== Homo sapiens Proline-rich transmembrane protein 2 (PRRT2) ==

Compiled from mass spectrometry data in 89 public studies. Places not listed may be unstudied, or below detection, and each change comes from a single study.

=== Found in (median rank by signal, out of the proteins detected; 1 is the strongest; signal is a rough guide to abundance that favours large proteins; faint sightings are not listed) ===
- temporal cortex — no. 110 of 4800 (2 studies, 100 to 120)
- perirhinal cortex — no. 220 of 4900 (1 study)
- entorhinal cortex — no. 270 of 4800 (1 study)
- occipital cortex — no. 240 of 3800 (1 study)
- cerebral cortex — no. 310 of 5500 (5 studies, 210 to 510)
- temporal lobe — no. 280 of 3800 (1 study)
- cerebellum — no. 280 of 3700 (5 studies, 210 to 1200)
- substantia nigra — no. 400 of 4800 (3 studies, 160 to 530)
- parietal cortex — no. 360 of 3700 (1 study)
- middle temporal gyrus — no. 400 of 3200 (1 study)
- hippocampus — no. 480 of 4100 (4 studies, 390 to 2100)
- sensorimotor cortex — no. 440 of 3200 (1 study)
- frontal cortex — no. 460 of 3500 (6 studies, 210 to 1000)
- brain — no. 560 of 4300 (6 studies, 140 to 3800)
- motor cortex — no. 510 of 3000 (1 study)
- prefrontal cortex — no. 380 of 1600 (3 studies, 300 to 2100)
- CA1 region of hippocampus — no. 750 of 5300 (1 study)
- cerebellar cortex — no. 480 of 1500 (1 study)
- dorsolateral prefrontal cortex — no. 670 of 2800 (1 study)
- amygdala — no. 650 of 1700 (1 study)
- iPSC-derived midbrain dopaminergic neurons — no. 1300 of 6800 (2 studies, 690 to 1900)
- cerebrospinal fluid — no. 490 of 900 (3 studies, 130 to 850)
- white matter — no. 990 of 3100 (4 studies, 440 to 2600)
- glioblastoma — no. 1200 of 4300 (2 studies, 920 to 1400)
- glioblastoma tumor — no. 1100 of 3100 (1 study)
- medulla oblongata — no. 1100 of 2900 (1 study)
- midbrain organoids — no. 1000 of 2500 (1 study)
- dentate gyrus — no. 1400 of 4900 (1 study)
- brainstem — no. 1300 of 4000 (1 study)
- pluripotent stem cell-derived neurons — no. 1400 of 4100 (1 study)
- Purkinje cells — no. 1400 of 3400 (1 study)
- iPSC-derived neurons — no. 2000 of 6900 (3 studies, 290 to 2700)
- olfactory bulb — no. 1300 of 3000 (2 studies, 1200 to 1500)
- cortical organoids — no. 1700 of 4700 (2 studies, 1200 to 2300)
- high-grade glioma — no. 1500 of 3500 (2 studies, 1200 to 1800)
- induced neurons — no. 2200 of 7000 (4 studies, 2100 to 3700)
- meninges — no. 1600 of 3100 (1 study)
- neurons — no. 2300 of 5800 (1 study)
- frontal lobe — no. 1700 of 2900 (1 study)
- iPSC-derived neural cells — no. 2900 of 8300 (1 study)
- hippocampal graft (Homo sapiens with Mus musculus) — no. 3000 of 7600 (1 study)
- iPSC-derived cortical neurons — no. 2600 of 5500 (2 studies, 1200 to 4100)
- double-positive cells — no. 2800 of 5800 (1 study)
- telencephalic organoids — no. 2900 of 5900 (1 study)
- iPSC-derived neuronal cells — no. 3500 of 7600 (1 study)
- brain organoids (Homo sapiens with Oropouche virus) — no. 3000 of 5200 (1 study)
- iPSC-derived dopaminergic neurons — no. 3900 of 8800 (1 study)
- neural progenitor cells — no. 3400 of 5700 (1 study)
- cerebral organoids — no. 4500 of 6800 (3 studies, 3200 to 4800)
- medulloblastoma — no. 5500 of 8200 (1 study)
- medulloblastoma tumor — no. 5600 of 8300 (1 study)

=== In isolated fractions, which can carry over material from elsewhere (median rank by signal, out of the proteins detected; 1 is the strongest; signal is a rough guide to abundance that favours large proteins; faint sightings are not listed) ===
- hippocampus, lysis buffer extract — no. 200 of 4300 (1 study)
- cerebral cortex, synaptosomes — no. 93 of 840 (1 study)
- hippocampus, extracellular vesicles — no. 110 of 870 (1 study)
- prefrontal cortex, large extracellular vesicles — no. 99 of 620 (1 study)
- hippocampus, RIPA buffer extract — no. 280 of 4200 (1 study)
- prefrontal cortex, small extracellular vesicles — no. 94 of 440 (1 study)
- caudate nucleus, extracellular vesicles — no. 140 of 840 (1 study)
- middle frontal gyrus, membranes — no. 210 of 1700 (1 study)
- prefrontal cortex, extracellular vesicles — no. 140 of 820 (1 study)
- frontal cortex, high-speed pellet — no. 300 of 1100 (1 study)
- frontal cortex, aggregate-depleted supernatant — no. 390 of 1500 (1 study)
- iPSC-derived motor neurons, synaptosomes — no. 780 of 3300 (1 study)
- white matter, extracellular vesicles — no. 970 of 3500 (1 study)
- cerebral cortex, synaptoneurosomes — no. 1400 of 5400 (1 study)
- angular gyrus, sarkosyl-insoluble fraction — no. 2000 of 7500 (1 study)

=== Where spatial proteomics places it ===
- plasma membrane — iNeurons

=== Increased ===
- human cerebral organoids derived from stem cells; day 43 vs day 0 of differentiation: 3× (n=4)
- human cerebral organoids derived from stem cells; day 70 vs day 0 of differentiation: 6.1× (n=4)
- human cerebral organoids derived from stem cells; day 120 vs day 0 of differentiation: 6.4× (n=4)
- 10-week cortical organoids differentiated from human induced pluripotent stem cells vs human induced pluripotent stem cells (UCLiOO017-A-1 line); cortical organoids (IDMA medium) vs undifferentiated iPSCs: quantified only in IDMA organoid (n=3)
- 10-week cortical organoids differentiated from human induced pluripotent stem cells vs human induced pluripotent stem cells (UCLiOO017-A-1 line); cortical organoids (BrainPhys medium) vs undifferentiated iPSCs: quantified only in BrainPhys organoid (n=3)
- human neural stem cells differentiated in culture for 14 days vs human neural stem cells in culture; 14 days of differentiation (PBS) vs undifferentiated: quantified only in PBS (n=3)
- human hiPSC-derived Ngn2-induced neurons vs human hiPSCs; Ngn2-induced neurons (18 days) vs hiPSCs: quantified only in iN neurons (n=2)
- human iPSC-derived NGN2-induced glial-free excitatory neurons (igNeurons) differentiated from iPSCs; 9 days of differentiation vs undifferentiated iPSCs: quantified only in Day 9 (n=3)
- human iPSC-derived NGN2-induced glial-free excitatory neurons (igNeurons) differentiated from iPSCs; day 15 vs day 9 of differentiation: 1.7× (n=3)
- human iPSC-derived NGN2-induced glial-free excitatory neurons (igNeurons) differentiated from iPSCs; day 40 neurons vs undifferentiated iPSCs: quantified only in Day 40 (n=3)
- human iPSC-derived cells carrying doxycycline-inducible NGN2, cultured feeder-free; day 7 of neuronal induction vs undifferentiated iPSCs: quantified only in Day 7 neurons (n=3)
- human iPSC-derived cells carrying doxycycline-inducible NGN2, cultured feeder-free; day 14 of neuronal induction vs undifferentiated iPSCs: quantified only in Day 14 neurons (n=3)
- human KOLF2.1J iPSCs differentiated into neurons in culture; day 14 of neuronal differentiation vs undifferentiated iPSCs: quantified only in day 14 (n=5)
- human KOLF2.1J iPSCs differentiated into neurons in culture; day 21 of neuronal differentiation vs undifferentiated iPSCs: quantified only in day 21 (n=5)
- human KOLF2.1J iPSCs differentiated into neurons in culture; day 28 of neuronal differentiation vs undifferentiated iPSCs: quantified only in day 28 (n=5)
- human NGN3-inducible iPSC-derived neurons (NGN3m line) differentiated in culture; day 5 vs day 3 of doxycycline-induced NGN3 differentiation: quantified only in Day 5 (n=3)
- human LUHMES cells differentiated towards neurons in culture; day 15 of differentiation vs day 0, wild type: quantified only in WT day 15 (n=3)
- intact dorsal forebrain-enriched telencephalic organoids grown from human H9 embryonic stem cells; day 60 vs day 40: 1.4× (n=3)
- intact dorsal forebrain-enriched telencephalic organoids grown from human H9 embryonic stem cells; day 90 vs day 60: 1.6× (n=3)

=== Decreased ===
- frontal cortex tissue homogenates from human donors; Alzheimer's disease (Braak 4-6) vs non-demented controls (Braak 0-3): 2× (n=30)
- day-12 induced neurons derived from human H9 embryonic stem cells; ATG12 knockout vs wild type: 1.4× (n=3)
- neurons differentiated from human pluripotent stem cells; fragile X syndrome vs control: 1.6× (n=4)
- laser-microdissected grey matter of temporal cortex from human post-mortem brain; semantic dementia vs non-demented controls: 1.8× (n=22)

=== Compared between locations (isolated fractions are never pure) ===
- extracellular vesicles isolated by density gradient from postmortem brain tissue of individuals with Alzheimer's disease; density fraction 8 vs fraction 1: 1.6× lower (n=5)
- cortical brain tissue of healthy adult humans; isolated cerebral vessels vs bulk cortical tissue: 12× lower (n=4)
- Homo sapiens iPSC-derived cortical neurons; neurites vs somata, wild-type ZNF804A: 1.5× higher (n=5)
- Homo sapiens; hSYN1::dTomato+ neurons vs SOX2::EGFP+ progenitors at day 40: 1.8× higher (n=3)
- Homo sapiens; hSYN1::dTomato+ neurons vs SOX2::EGFP+ progenitors at day 60: 1.7× higher (n=3)
- Homo sapiens; hSYN1::dTomato+ neurons vs SOX2::EGFP+ progenitors at day 90: 2.1× higher (n=3)
- Homo sapiens; hSYN1::dTomato+ neurons vs SOX2::EGFP+ progenitors at day 120: 1.8× higher (n=3)

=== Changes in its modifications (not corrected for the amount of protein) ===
- S238 phosphorylation (Q7Z6L0): human pluripotent stem cells differentiating into cerebral organoids; 4 days vs 0 min of differentiation: 2.2× higher (n=4)
- S238 phosphorylation (Q7Z6L0): human pluripotent stem cells differentiating into cerebral organoids; 8 days vs 0 min of differentiation: 3.3× higher (n=4)